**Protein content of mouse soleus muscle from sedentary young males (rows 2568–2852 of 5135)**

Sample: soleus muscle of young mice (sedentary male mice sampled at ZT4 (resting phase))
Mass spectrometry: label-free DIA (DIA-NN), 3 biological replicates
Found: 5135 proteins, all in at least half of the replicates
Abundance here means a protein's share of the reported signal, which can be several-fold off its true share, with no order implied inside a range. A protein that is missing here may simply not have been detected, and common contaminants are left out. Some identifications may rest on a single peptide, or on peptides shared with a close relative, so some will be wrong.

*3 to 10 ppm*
Abcc1
Abhd5
Abracl
Acat2
Acly
Acot1
Acot11
Acsl4
Actr10
Adprs
Akap12
Akt1s1
Aldh1b1
Aldh9a1
Alpl
Ampd3
Arf1
Arih1
Art1
Asb10
Atl3
Atp5if1
Atxn2
Bag5
Bcs1l
Borcs5
Borcs7
Bzw1
C9
Cad
Cbr2
Cbx5
Ccdc127
Cd151
Cd200
Cd44
Chd4
Chmp2a
Chp1
Clasp2
Clpb
Clpx
Cnn3
Cnpy3
Col6a6
Cope
Copz1
Cotl1
Cox15
Cox7a2l
Cpq
Cpsf2
Cpsf6
Cpt1a
Creld1
Ctnnb1
Ctps1
Ctsa
Cul4a
Cyfip1
Cyp2d22
Dcun1d1
Ddx21
Dhx15
Dhx36
Dis3l2
Dkc1
Dynlt3
Ears2
Echdc1
Echdc3
Edf1
Eef1akmt1
Efl1
Eif2b4
Emd
Endod1
Epb41l2
Epdr1
Epn1
Exoc4
Fadd
Fbln2
Fbxo22
Ftl1
Fubp1
Gaa
Get4
Ghitm
Git1
Gm14151
Gnao1
Gnpda1
Gnpda2
Golga2
Golga3
Golga5
Gpat3
Grwd1
Hbs1l
HC
Hexb
Hgs
Higd2a
Hikeshi
Hmbs
Hmcn2
Hnrnpul2
Hpcal1
Hspa12a
Hspa14
Igkv10-96
Ilvbl
Inpp5a
Irf3
Itga5
Itpr3
Kat14
Kcnma1
Kyat1
Lcp1
Ldah
Lemd2
Lgals3
Lhpp
Lman2l
Lnpep
Lpgat1
Lpin1
Lsm2
Ltbp4
Luc7l2
Magoh/Magohb
Man2c1
Map7d1
Mapk9
Marcks
Mia2
Mia3
Mkrn2
Mlec
Mospd1
Mpp1
Mpv17
Mrpl24
Mrpl27
Mrpl30
Mrpl33
Mrpl43
Mrpl57
Mrps16
Mterf2
Mtg1
Mthfd1l
Mtrex
Myadm
Mybbp1a
Mycbp2
Mydgf
Ndufaf3
Ndufaf6
Nenf
Nfib
Nfix
Nhlrc2
Nop58
Npepl1
Nt5c3b
Nudc
Nudcd1
Nudcd2
Nudcd3
Nudt9
Nup205
Nxn
Ostc
Otud6b
Otud7b
Pakap
Parva
Pds5b
Pelo
Pex11b
Pex19
Pgm3
Pip4k2b
Plbd2
Plin1
Plpp3
Polr2i
Ppp1r14c
Ppp1r27
Ppp2r5d
Ppp6r1
Psme4
Psmg4
Ptp4a2
Ptp4a3
Ptpn3
Purb
Pxn
Q91V76, Ester hydrolase C11orf54 homolog
Qtrt1
Rab3gap2
Rab5c
Rbmxl1
Rbx1
Rdh12
Relch
Rfk
Rheb
Rida
Rnf14
Rpia
Rpl3
Rpl32
Rps6ka5
Rufy3
Rwdd1
Safb
Sarnp
Scamp3
Scarb2
Sec24d
Seh1l
Septin4
Sf3b2
Sfxn3
Shank3
Sirt4
Slc12a4
Slc25a1
Slc2a1
Smyd2
Snap47
Sncg
Sqstm1
Srm
Srsf5
Ssr3
Stat3
Stk24
Sult1a1
Suox
Supt5h
Surf1
Szrd1
Tatdn1
Tax1bp3
Tbc1d1
Tbcc
Tial1
Timm17b
Tm9sf2
Tmco1
Tmem177
Tmem70
Tmod3
Tns2
Top2b
Tprg1l
Trappc10
Trappc4
Trappc9
Trim47
Trip12
Trnt1
Tsnax
Tubgcp2
Twf1
Ube4a
Ubl4a
Ubqln1
Ubr1
Ubr3
Ubxn4
Uqcc5
Use1
Usp13
Vkorc1
Vkorc1l1
Vps28
Zbtb8os
Zng1
Zranb2